# Transcription elongation factor SPT6 (Supt6h) in Mus musculus (entries 1 to 163 of 326)

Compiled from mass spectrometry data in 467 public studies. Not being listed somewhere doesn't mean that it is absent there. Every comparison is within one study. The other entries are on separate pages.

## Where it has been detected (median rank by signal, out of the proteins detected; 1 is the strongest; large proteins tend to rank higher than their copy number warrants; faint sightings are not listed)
- Th17 cells; rank 200 of 6000 (1 study)
- activated CD4+ T cells; rank 210 of 4600 (2 studies, 200 to 210)
- NSC-34 cells; rank 320 of 6300 (1 study)
- E0771 cells; rank 380 of 6000 (1 study)
- MH22a cells; rank 440 of 6300 (1 study)
- MII oocytes; rank 430 of 5200 (2 studies, 93 to 770)
- naive CD4+ T cells; rank 410 of 3800 (3 studies, 400 to 840)
- late 1-cell embryo; rank 490 of 5200 (2 studies, 110 to 880)
- ML-1 cells; rank 590 of 7000 (1 study)
- N9 microglia; rank 580 of 6300 (1 study)
- B16-F10 cells; rank 620 of 7400 (1 study)
- induced regulatory T cells; rank 460 of 3800 (1 study)
- lymph node T cells; rank 630 of 7000 (1 study)
- embryo head; rank 700 of 7400 (1 study)
- late 2-cell embryo; rank 590 of 5200 (2 studies, 140 to 1100)
- mIMCD-3 cells; rank 610 of 5100 (2 studies, 410 to 810)
- cortical neurons (Mus musculus with West Nile virus); rank 630 of 4800 (1 study)
- spleen B cells; rank 720 of 5900 (2 studies, 680 to 760)
- B16 cells; rank 700 of 5600 (1 study)
- somites; rank 810 of 7500 (1 study)
- anterior presomitic mesoderm; rank 810 of 7500 (1 study)
- Th2 cells; rank 800 of 7200 (2 studies, 560 to 1000)
- B cells; rank 750 of 6000 (3 studies, 310 to 840)
- T cells; rank 780 of 6100 (3 studies, 700 to 2100)
- blood progenitor cells; rank 910 of 8300 (1 study)
- posterior presomitic mesoderm; rank 860 of 7400 (1 study)
- activated B cells; rank 890 of 7800 (2 studies, 860 to 920)
- gastruloids; rank 720 of 5000 (1 study)
- mini-oocytes; rank 800 of 6000 (1 study)
- MutuDC cells; rank 900 of 6400 (1 study)
- spermatogonia; rank 870 of 5900 (2 studies, 740 to 1000)
- head; rank 890 of 5800 (1 study)
- spleen T cells; rank 710 of 3300 (1 study)
- bone marrow pro/pre-B cells; rank 810 of 4200 (1 study)
- CLU177 cells; rank 840 of 4100 (1 study)
- spinal cord neural stem cells; rank 960 of 5400 (1 study)
- cytotoxic T cells; rank 1100 of 6600 (5 studies, 870 to 1300)
- forebrain; rank 1200 of 7600 (1 study)
- blastocyst; rank 980 of 5100 (2 studies, 480 to 1500)
- neocortex; rank 1000 of 5100 (1 study)
- Ba/F3 cells; rank 980 of 4900 (3 studies, 890 to 1200)
- AML cells; rank 1000 of 5600 (1 study)
- preCFU-E bone marrow progenitors; rank 940 of 4400 (1 study)
- LLC cells; rank 1000 of 5500 (1 study)
- preMegE bone marrow progenitors; rank 930 of 4200 (1 study)
- embryonic stem cells; rank 1000 of 5000 (25 studies, middle half 800 to 1600)
- kidney medullary cells; rank 940 of 4200 (1 study)
- bone marrow inflammatory monocytes; rank 1200 of 6700 (1 study)
- colon epithelium (Mus musculus with Citrobacter rodentium); rank 1200 of 6300 (1 study)
- spermatocytes; rank 1200 of 7000 (1 study)
- CD4+ T cells; rank 1300 of 7100 (7 studies, 630 to 2200)
- cortical astrocytes; rank 1200 of 6500 (1 study)
- LSK hematopoietic stem and progenitor cells; rank 580 of 1500 (1 study)
- muscle satellite cells; rank 790 of 2700 (1 study)
- activated splenocytes; rank 1100 of 5000 (1 study)
- testis; rank 1300 of 6600 (6 studies, 440 to 3600)
- pluripotent stem cells; rank 1400 of 7000 (1 study)
- immortalized macrophages; rank 1100 of 4900 (1 study)
- CD8+ T cells; rank 1300 of 6500 (15 studies, middle half 1100 to 1800)
- naive CD8+ T cells; rank 1200 of 4700 (2 studies, 670 to 1600)
- pancreatic epithelial cells; rank 1300 of 5400 (1 study)
- neural retina; rank 1400 of 6200 (2 studies, 1100 to 1700)
- Pfa1 cells; rank 1100 of 4100 (1 study)
- hematopoietic stem cells; rank 1200 of 5100 (2 studies, 800 to 1700)
- MIN6 cells; rank 1300 of 5600 (2 studies, 1000 to 1600)
- NIH-3T3 cells; rank 1400 of 5700 (5 studies, 800 to 2600)
- forebrain excitatory neurons; rank 1300 of 4700 (1 study)
- colon epithelial cells; rank 1400 of 5800 (4 studies, 720 to 2100)
- dorsal root ganglion macrophages; rank 800 of 1900 (1 study)
- forearm bone; rank 1500 of 6400 (1 study)
- Hoxb8-FL cells; rank 1000 of 2600 (1 study)
- CGR8 cells; rank 1600 of 6000 (1 study)
- alveolar macrophages; rank 1300 of 4000 (1 study)
- glomeruli; rank 2000 of 9700 (1 study)
- liver endothelial cells; rank 1300 of 4100 (1 study)
- bone marrow neutrophils; rank 1300 of 3800 (2 studies, 1200 to 1400)
- fibroblasts; rank 1700 of 6400 (2 studies, 1600 to 1700)
- cortical cultures (Mus musculus with Human alphaherpesvirus 1); rank 1300 of 4100 (1 study)
- microglia; rank 1700 of 6700 (6 studies, 1200 to 2300)
- cortical cultures; rank 1400 of 4200 (1 study)
- thymus; rank 1900 of 7800 (3 studies, 790 to 2100)
- neural progenitor cells; rank 1500 of 4600 (2 studies, 1400 to 1500)
- blood myeloid cells; rank 1700 of 6000 (1 study)
- pelvis; rank 1700 of 6100 (1 study)
- primary neurons; rank 2100 of 9200 (1 study)
- femur; rank 1700 of 6200 (1 study)
- T-cell blasts; rank 1400 of 4100 (1 study)
- liver sinusoidal endothelial cells; rank 1700 of 6500 (1 study)
- Neuro-2a cells; rank 1800 of 6900 (3 studies, 1300 to 2400)
- iKras PDAC cells; rank 1600 of 5100 (1 study)
- bone marrow; rank 1700 of 6200 (3 studies, 1500 to 2600)
- embryo; rank 1600 of 5400 (2 studies, 900 to 2300)
- splenic CD4+ T cells; rank 920 of 1700 (1 study)
- hepatoma cells; rank 2100 of 8600 (1 study)
- lung tumor; rank 1600 of 5000 (2 studies, 810 to 2400)
- MEF cells; rank 1600 of 5100 (1 study)
- ovary; rank 1900 of 6900 (2 studies, 1500 to 2300)
- LM3 cells; rank 1700 of 5800 (1 study)
- spinal cord macrophages; rank 2100 of 8400 (1 study)
- glomerular endothelial cells; rank 1500 of 4000 (1 study)
- γδT17 cells; rank 1800 of 6100 (1 study)
- spleen; rank 1800 of 6300 (12 studies, middle half 1200 to 2400)
- GT1-7 cells; rank 1500 of 4200 (1 study)
- cardiac outflow tract; rank 1900 of 6200 (1 study)
- intestine; rank 1800 of 6000 (4 studies, 1700 to 2900)
- J774A.1 cells; rank 1900 of 5900 (1 study)
- Hepa 1-6 cells; rank 2200 of 7800 (1 study)
- C2C12 cells; rank 1900 of 6100 (2 studies, 1500 to 2300)
- immortalized bone marrow-derived macrophages; rank 1700 of 4800 (4 studies, 980 to 2400)
- lineage-negative bone marrow cells; rank 1600 of 4000 (1 study)
- bone marrow monocytes; rank 1600 of 4100 (1 study)
- bEnd.3 cells; rank 1800 of 5300 (2 studies, 1500 to 2100)
- pre-B cells; rank 1400 of 3000 (2 studies, 1300 to 1500)
- NCU10K cells; rank 1500 of 3600 (1 study)
- preosteoclasts; rank 1900 of 5600 (1 study)
- Paneth cells (Mus musculus with Salmonella enterica); rank 1700 of 4600 (1 study)
- lung neutrophils; rank 1700 of 4200 (1 study)
- neural stem cells; rank 1600 of 4000 (3 studies, 1400 to 3600)
- embryonic cerebral cortex; rank 2000 of 6200 (2 studies, 1600 to 2500)
- skeletal muscle; rank 2100 of 6500 (3 studies, 1800 to 3200)
- lung; rank 2100 of 6300 (13 studies, middle half 1800 to 3100)
- lung fibroblasts; rank 2200 of 7100 (1 study)
- full-grown oocytes; rank 1600 of 3800 (2 studies, 1100 to 2100)
- IMG microglial cells; rank 2300 of 7700 (2 studies)
- spinal cord stem cell cultures; rank 1800 of 4900 (1 study)
- skin fibroblasts; rank 1900 of 5400 (1 study)
- natural killer cells; rank 1800 of 4600 (2 studies, 1300 to 2200)
- cortical thymic epithelial cells; rank 1400 of 2900 (1 study)
- BV-2 cells; rank 2100 of 6200 (3 studies, 1700 to 3800)
- BMA3.1A7 cells; rank 2000 of 5500 (1 study)
- round spermatids; rank 2100 of 6100 (2 studies, 1000 to 3100)
- Paneth cells; rank 1800 of 4600 (1 study)
- RAW264.7 cells; rank 1900 of 5100 (4 studies, 1100 to 2800)
- peritoneal mast cells; rank 1900 of 4700 (1 study)
- podocytes; rank 2000 of 5500 (2 studies, 1900 to 2200)
- visceral adipose tissue; rank 2600 of 8700 (1 study)
- kidney glomerulus; rank 2600 of 8800 (1 study)
- inhibitory forebrain neurons; rank 1700 of 3800 (1 study)
- mesangial cells; rank 1600 of 3500 (1 study)
- neuroblastoma tumor; rank 2500 of 8200 (2 studies, 2000 to 3100)
- ileum; rank 2200 of 6100 (1 study)
- mammary tumor cells; rank 1500 of 2800 (2 studies, 1400 to 1600)
- primary myoblasts; rank 2000 of 5000 (2 studies, 1500 to 2500)
- retina; rank 2000 of 4500 (10 studies, middle half 1400 to 2500)
- subcutaneous adipose tissue; rank 2700 of 8700 (1 study)
- embryonic fibroblasts; rank 2300 of 6400 (20 studies, middle half 1400 to 2600)
- lung tumor-derived cells; rank 1300 of 2000 (1 study)
- pancreatic cancer cells; rank 2500 of 7100 (1 study)
- peritoneal macrophages; rank 2500 of 6800 (1 study)
- tail tendon; rank 1400 of 2300 (1 study)
- distal colon; rank 2300 of 6000 (1 study)
- intestinal epithelial cells; rank 2600 of 7300 (1 study)
- Pfa1 embryonic fibroblasts; rank 1300 of 1900 (1 study)
- calvaria; rank 2100 of 4600 (1 study)
- bone marrow-derived macrophages; rank 2500 of 6200 (8 studies, middle half 1200 to 2900)
- proximal colon; rank 2400 of 5900 (1 study)
- lung adenocarcinoma cells; rank 2400 of 5500 (1 study)
- peritoneal exudate cells; rank 2200 of 4700 (1 study)
- cortical neurons; rank 2400 of 5800 (6 studies, 640 to 3100)
- colon; rank 2900 of 8200 (4 studies, 2000 to 3200)
- cortical GFP-negative cells; rank 2000 of 3900 (2 studies, 1900 to 2100)
- intestinal crypts; rank 2000 of 3800 (2 studies, 1700 to 2300)
- hepatocytes; rank 2700 of 7100 (2 studies, 2400 to 3100)